TG 22:6_30:1

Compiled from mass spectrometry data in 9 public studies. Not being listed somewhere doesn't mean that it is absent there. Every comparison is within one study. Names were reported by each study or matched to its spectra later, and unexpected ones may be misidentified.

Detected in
blood plasma (Homo sapiens): 3 studies
umbilical cord blood plasma (Homo sapiens): 1 study
MCF-7 cells (Homo sapiens): 1 study
T-47D cells (Homo sapiens): 1 study
A549 cells (Homo sapiens): 1 study
liver (Mus musculus): 1 study
white adipose tissue (Myotis lucifugus): 1 study

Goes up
TLR4 ligand (48 h) vs no ligand, both preloaded with acetylated LDL — bone marrow-derived macrophages from male C57BL/6J mice — quantified only in TLR4 + AcLDL (n=4)
TLR7 ligand (48 h) vs no ligand, both preloaded with acetylated LDL — bone marrow-derived macrophages from male C57BL/6J mice — quantified only in TLR7 + AcLDL (n=4)

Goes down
chronic 10% CCl4 vs olive oil control — liver of adult male mice — 2.3x (n=6)
palbociclib (200 nM, 7 days) vs DMSO — human MCF-7 breast cancer cells — 1.7x (n=4)